FCHO2, F-BAR domain only protein 2, Homo sapiens (entries 1 to 236 of 472)

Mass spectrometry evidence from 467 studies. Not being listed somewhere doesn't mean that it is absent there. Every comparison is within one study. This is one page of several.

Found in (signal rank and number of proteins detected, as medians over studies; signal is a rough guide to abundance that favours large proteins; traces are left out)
pleura — #820 of 5500 (1 study)
soleus muscle — #1000 of 5800 (1 study)
fibroblasts (Homo sapiens with Murine respirovirus) — #1500 of 7300 (1 study)
Panc 10.05 cells — #1300 of 5500 (1 study)
MDA-MB-231-LM2 cells — #1300 of 5600 (1 study)
fibroblasts — #1600 of 7300 (3 studies, 1500 to 4000)
HEK293T cells (Homo sapiens with Severe acute respiratory syndrome coronavirus 2) — #1400 of 5200 (1 study)
organotypic epidermis — #1600 of 6700 (1 study)
synovial membrane — #1700 of 7000 (1 study)
trophectoderm-like cells — #1900 of 8600 (1 study)
foreskin fibroblasts — #1800 of 7200 (1 study)
SNU-C5 cells (Homo sapiens with Escherichia coli) — #2000 of 9100 (1 study)
NIH:OVCAR-3 cells — #1500 of 4900 (1 study)
NCI-H1568 cells — #1900 of 7200 (1 study)
renal proximal tubular epithelial cells — #1900 of 7500 (1 study)
renal proximal tubular epithelial cells (Homo sapiens with BK polyomavirus) — #1900 of 7500 (1 study)
SNU-C5 cells — #2000 of 8000 (1 study)
THP-1 macrophages (Homo sapiens with Vaccinia virus) — #1900 of 7200 (1 study)
LS180 cells — #2300 of 11000 (1 study)
monocyte-derived macrophages — #1700 of 5700 (7 studies, 680 to 4200)
iPSC-derived retinal pigment epithelium — #2000 of 7600 (1 study)
LM2 cells — #2000 of 7400 (1 study)
urothelial cells (Homo sapiens with BK polyomavirus) — #2000 of 7500 (1 study)
TIG-3 cells — #1900 of 6700 (1 study)
AsPC-1 cells — #1500 of 4000 (3 studies, 1400 to 1700)
urothelial cells — #2000 of 7500 (1 study)
HFFF-TERT fibroblasts (Homo sapiens with Human betaherpesvirus 5) — #2000 of 7000 (2 studies, 1900 to 2000)
A-498 cells — #2100 of 7400 (1 study)
macrophages — #1500 of 3600 (2 studies, 1300 to 1700)
cardiac organoids — #2000 of 6600 (1 study)
bone marrow reticulocytes — #1100 of 1700 (1 study)
HFFF2 cells (Homo sapiens with Human betaherpesvirus 5) — #2200 of 6800 (1 study)
metastatic tumor — #1200 of 2100 (1 study)
iPSC-derived macrophages — #1900 of 5300 (3 studies, 1800 to 3500)
KCNR cells — #2500 of 8700 (1 study)
kidney cortex — #2100 of 6200 (1 study)
pancreatic tumor — #2500 of 8200 (2 studies, 2200 to 2800)
blood — #1600 of 3400 (1 study)
placenta barrier model — #2300 of 7000 (1 study)
ARPE-19 cells — #2500 of 8300 (1 study)
fibroblasts (Homo sapiens with Human betaherpesvirus 5) — #2300 of 6900 (1 study)
bone marrow mesenchymal stem cells — #2400 of 7100 (1 study)
fibroblasts (Homo sapiens with human cytomegalovirus) — #2300 of 6600 (1 study)
kidney tubulointerstitium — #2300 of 6800 (1 study)
peripheral blood leukemia cells — #2100 of 5500 (1 study)
mesenchymal stem cells — #2400 of 6900 (2 studies, 2200 to 2500)
HPAC cells — #2200 of 6100 (1 study)
circulating osteoprogenitor cells — #1500 of 2900 (1 study)
SUM159PT cells — #2200 of 6000 (4 studies, 1300 to 3700)
cervical squamous cell carcinoma cells — #2300 of 6300 (1 study)
cancer cell lines — #2500 of 7300 (1 study)
MKN45 cells — #1400 of 2400 (1 study)
HFFF-TERT fibroblasts (Homo sapiens with Vaccinia virus) — #2400 of 6900 (2 studies, 2100 to 2700)
metastatic pancreatic ductal adenocarcinoma tumor — #2400 of 7000 (1 study)
HFFF-TERT fibroblasts — #2400 of 6900 (2 studies, 2200 to 2700)
myoblasts (Homo sapiens with Zika virus) — #1700 of 3300 (1 study)
A549-ACE2 cells (Homo sapiens with Severe acute respiratory syndrome coronavirus 2) — #2300 of 6000 (2 studies, 2000 to 2500)
neutrophils — #1600 of 2900 (1 study)
myoblasts — #1700 of 3400 (1 study)
Ewing sarcoma cells — #2500 of 7300 (1 study)
HFFF2 cells — #2400 of 6700 (1 study)
GP2d cells — #2400 of 6200 (1 study)
Caco-2 cells — #2500 of 6800 (3 studies, 2100 to 3400)
luminal progenitor cells — #2300 of 5800 (1 study)
colon — #2000 of 4400 (5 studies, 1100 to 3300)
kidney tubular epithelial cells — #2900 of 9200 (1 study)
Hs 578T cells — #2300 of 5600 (2 studies, 1600 to 3000)
esophagus — #2400 of 6000 (1 study)
BeWo b30 cells — #2000 of 4000 (1 study)
HFFF-TERT fibroblasts (Homo sapiens with human cytomegalovirus) — #2400 of 5800 (1 study)
skin fibroblasts — #2000 of 4100 (4 studies, 1800 to 6000)
osteoblasts — #2700 of 7100 (1 study)
A549-ACE2 cells — #2500 of 6000 (2 studies, 2100 to 2800)
1321N1 cells — #3400 of 11000 (1 study)
intestinal epithelial cell monolayers — #2400 of 5500 (1 study)
1BR3-hTERT cells — #2900 of 7400 (1 study)
SKOV3-IP1 cells — #2700 of 6300 (1 study)
H1299 cells — #3000 of 7500 (2 studies, 2300 to 3700)
Ishikawa cells — #2900 of 6800 (1 study)
iPSC-derived microglia — #2400 of 4800 (4 studies, 1200 to 4100)
Mast97 cells — #3200 of 8700 (1 study)
hTERT RPE-1 cells — #3100 of 7800 (2 studies, 2000 to 4200)
cultured breast cell line — #2900 of 6900 (1 study)
lung tumor — #2800 of 6600 (3 studies, 1700 to 3100)
A549-ACE2 cells (Homo sapiens with Severe acute respiratory syndrome-related coronavirus) — #2700 of 5700 (1 study)
mesangial cells — #2900 of 6800 (1 study)
143B cells — #2400 of 4500 (1 study)
bronchial epithelial cells (Homo sapiens with Severe acute respiratory syndrome coronavirus 2) — #2600 of 5400 (1 study)
GSC456 glioblastoma stem cells — #2900 of 7000 (1 study)
HaCaT cells (Homo sapiens with Human alphaherpesvirus 1) — #2700 of 5800 (1 study)
bone marrow mesenchymal stromal cells — #2700 of 5800 (1 study)
alveolar type 2 epithelial cells — #1800 of 2600 (1 study)
DKFZ-BT40 cells — #2700 of 5600 (1 study)
H441 cells — #3100 of 7600 (3 studies, 2100 to 3900)
dermal microvascular endothelial cells — #2900 of 6700 (2 studies, 1700 to 4200)
low-grade serous ovarian carcinoma cell lines — #2600 of 5500 (1 study)
microglia — #3000 of 7200 (1 study)
RKO cells — #3000 of 7100 (4 studies, 2900 to 4000)
bronchial epithelial cells (Homo sapiens with Severe acute respiratory syndrome-related coronavirus) — #2600 of 5400 (1 study)
patient-derived tumoroids — #2900 of 6600 (1 study)
bronchial epithelial cells — #2700 of 5500 (1 study)
SK-BR-3 cells — #2700 of 5700 (2 studies, 1600 to 3800)
SNU-423 cells — #2900 of 6600 (1 study)
A549 cells (Homo sapiens with Influenza A virus) — #3400 of 8800 (2 studies, 2800 to 4000)
LS174T cells — #2200 of 3500 (1 study)
iPSC-derived astrocytes (Homo sapiens with JC polyomavirus) — #3200 of 7600 (1 study)
A549 cells (Homo sapiens with Simian adenovirus Y25 with Severe acute respiratory syndrome coronavirus 2) — #2900 of 6400 (1 study)
Flp-In 293 cells — #3200 of 7700 (1 study)
intestinal organoid monolayers (Homo sapiens with microbial community) — #2900 of 6300 (1 study)
liver spheroids — #2900 of 5900 (1 study)
articular chondrocytes — #3200 of 7200 (1 study)
22Rv1 cells — #3000 of 6600 (2 studies, 2600 to 3400)
thyroid gland — #2400 of 4100 (2 studies, 2000 to 2800)
BT-20 cells — #3400 of 8100 (1 study)
THP-1 cells — #2800 of 5500 (4 studies, 2200 to 3400)
dental pulp stem cells — #2500 of 4400 (1 study)
tumor — #3000 of 6200 (1 study)
synovial fibroblasts — #2900 of 6000 (1 study)
A549 cells — #3200 of 7300 (18 studies, middle half 2900 to 3900)
lung — #2700 of 5300 (6 studies, 1400 to 3500)
T47D cells — #2900 of 5700 (4 studies, 1600 to 4000)
BT-474 cells — #2800 of 5600 (3 studies, 2400 to 6100)
ovarian carcinoma — #2500 of 4400 (1 study)
stratum corneum — #2300 of 3500 (1 study)
Caco-2 cells (Homo sapiens with Severe acute respiratory syndrome coronavirus 2) — #2800 of 5200 (3 studies, 1700 to 3400)
IGROV1 cells — #2800 of 5200 (1 study)
GAMG cells — #3200 of 7000 (2 studies, 3000 to 3400)
HPAF-II cells — #2700 of 4900 (1 study)
skin organoid epidermis — #3300 of 7100 (1 study)
SW1463 cells — #3600 of 8600 (1 study)
colon mucosa — #2500 of 4200 (3 studies, 1800 to 2800)
skin — #2400 of 3700 (3 studies, 2200 to 2700)
SK-MEL-28 cells — #4100 of 11000 (1 study)
aortic smooth muscle cells — #2800 of 5300 (1 study)
mammary epithelial and breast cancer cell lines — #2600 of 4300 (1 study)
MDA-MB-231 cells — #3000 of 5900 (19 studies, middle half 2400 to 3600)
OVCAR-8 cells — #3100 of 6300 (2 studies, 2800 to 3500)
Calu-3 cells (Homo sapiens with Severe acute respiratory syndrome coronavirus 2) — #3400 of 7400 (3 studies, 2200 to 3600)
myotubes — #2700 of 4800 (1 study)
OE33 cells — #2400 of 3700 (1 study)
gingival fibroblasts (Homo sapiens with Human alphaherpesvirus 1) — #2900 of 5200 (1 study)
colon goblet cells — #3300 of 6800 (1 study)
UM-UC-3 cells — #2900 of 5200 (1 study)
Burkitt lymphoma tumor — #2800 of 4900 (1 study)
transplanted colon organoids — #2700 of 4700 (1 study)
BT-549 cells — #3400 of 7000 (3 studies, 2200 to 4000)
differentiated neural progenitor cells — #3100 of 5900 (1 study)
SCC13 cells — #2700 of 4400 (1 study)
KM12 cells — #3300 of 6700 (1 study)
endothelial colony forming cells — #3700 of 8300 (1 study)
breast tumor — #3100 of 5800 (2 studies, 2900 to 3300)
SW1990 cells — #3400 of 7000 (1 study)
liver sinusoidal endothelial cells — #3400 of 6800 (1 study)
testis — #3100 of 5700 (1 study)
carotid atherosclerotic plaque — #2700 of 4400 (1 study)
T-REx-293 cells — #3500 of 7100 (2 studies, 2900 to 4100)
lung microvascular endothelial cells — #2800 of 4600 (1 study)
coronary artery smooth muscle cells — #2600 of 4000 (1 study)
pancreas — #3000 of 5400 (2 studies, 2700 to 3400)
kidney — #2800 of 4500 (3 studies, 2200 to 3100)
HEK293 Flp-In cells — #3800 of 8400 (1 study)
RPE1 cells — #3000 of 5100 (2 studies)
THP-1 macrophages — #3100 of 5500 (6 studies, 1900 to 3700)
thoracic aorta — #3500 of 6800 (1 study)
ovarian clear cell carcinoma cells — #3300 of 6100 (1 study)
MRC-5 cells (Homo sapiens with Simian adenovirus Y25 with Severe acute respiratory syndrome coronavirus 2) — #3200 of 5900 (1 study)
MAST109 cells — #4000 of 8700 (1 study)
dermal fibroblasts — #3200 of 5800 (7 studies, 1100 to 3900)
SaOS-2 cells — #3500 of 7000 (1 study)
LX-2 cells — #3600 of 7300 (2 studies, 3200 to 4100)
MRC-5 cells — #3300 of 5900 (1 study)
SK-OV-3 cells — #3000 of 4900 (1 study)
EA.hy926 cells — #3800 of 7900 (2 studies, 3500 to 4100)
Hep3B2.1-7 cells — #3500 of 6600 (1 study)
HCCLM3 cells — #3300 of 5800 (1 study)
Capan-2 cells — #3000 of 4900 (1 study)
SH-SY5Y cells — #4100 of 9000 (6 studies, 3300 to 6000)
BJ-5ta cells — #3500 of 6400 (1 study)
nasal mucosa — #2700 of 4000 (1 study)
iPSC-derived dopaminergic neurons — #4100 of 8800 (1 study)
NCI-H2030 cells — #3400 of 6200 (1 study)
Calu-3 cells — #3800 of 7400 (2 studies, 3700 to 3800)
D283 Med cells — #4300 of 9600 (1 study)
enteroids — #3500 of 6300 (1 study)
embryoid bodies — #3700 of 7200 (1 study)
pelvis — #3200 of 5400 (1 study)
iPSC-derived myoblasts — #3300 of 5700 (1 study)
ES-2 cells — #3100 of 4800 (1 study)
HaCaT cells — #3700 of 7100 (4 studies, 2400 to 5000)
PANC-1 cells — #3900 of 7800 (3 studies, 3200 to 4100)
KM12L4a cells — #3300 of 5600 (1 study)
HUVEC — #3900 of 7500 (4 studies, 2700 to 4500)
HT-1080 cells — #4100 of 8500 (2 studies, 3500 to 4700)
NCI-H660 cells — #4300 of 9500 (1 study)
liver metastasis — #3700 of 7000 (1 study)
DU145 cells — #3500 of 6200 (2 studies, 3300 to 3800)
Huh7 cells — #4300 of 9000 (4 studies, 3700 to 6800)
ovarian tumor — #3900 of 7300 (3 studies, 3100 to 4300)
gastric cancer cell lines — #3900 of 7500 (1 study)
bladder cancer cell lines — #3100 of 4900 (1 study)
tumor-associated macrophages — #3100 of 4700 (2 studies, 1600 to 4600)
K029A cells — #3700 of 6600 (1 study)
HBEC3-KT cells — #3100 of 4600 (1 study)
glioblastoma — #4100 of 8300 (2 studies, 3800 to 4400)
MCF7 and T47D cells — #3900 of 7400 (1 study)
pancreatic neuroendocrine neoplasm — #3800 of 7000 (1 study)
LP-1 cells — #4100 of 8100 (1 study)
HCT116 cells — #4000 of 7600 (6 studies, 3400 to 4600)
NB1 cells — #4200 of 8300 (2 studies, 2900 to 5600)
osteosarcoma cells — #3900 of 7100 (1 study)
MDA-MB-468 cells — #3800 of 6700 (3 studies, 1500 to 3800)
HEK293 cells — #4000 of 7200 (24 studies, middle half 3400 to 4300)
DLD-1 cells — #4100 of 7800 (4 studies, 1700 to 5400)
DAOY cells — #3900 of 7000 (1 study)
cardiac endothelial cells — #4300 of 8400 (1 study)
Ewing sarcoma xenograft tumors (Homo sapiens with Mus musculus) — #3500 of 5600 (1 study)
MEL202 R625G-DEG cells — #4200 of 7900 (1 study)
giant cell tumor of bone cells — #4000 of 7000 (1 study)
MCF10A cells — #3900 of 6800 (6 studies, 1700 to 5100)
DKFZ-BT66 cells — #3600 of 5700 (1 study)
proximal tubular epithelial cells — #3800 of 6400 (1 study)
craniopharyngioma — #3400 of 5300 (1 study)
liver — #3400 of 5100 (7 studies, 2200 to 4900)
lung endothelial cells — #4400 of 8500 (1 study)
colon organoids — #4100 of 7500 (1 study)
brain microvascular endothelial cells — #3800 of 6500 (2 studies, 3700 to 4000)
OECM-1 cells — #3900 of 6700 (1 study)
pancreatic cancer cells — #4000 of 7000 (2 studies, 3500 to 4500)
A549-hACE2 cells — #3900 of 6700 (1 study)
cultured adipocytes — #3700 of 6000 (1 study)
AML cells — #3600 of 5700 (1 study)
keratinocytes — #3400 of 4900 (1 study)
breast — #3900 of 6600 (2 studies, 3800 to 4000)
KM12SM cells — #3900 of 6700 (1 study)
K562 cells — #4100 of 7300 (5 studies, 3100 to 4500)
A549-hACE2 cells (Homo sapiens with Severe acute respiratory syndrome coronavirus 2) — #4000 of 6700 (1 study)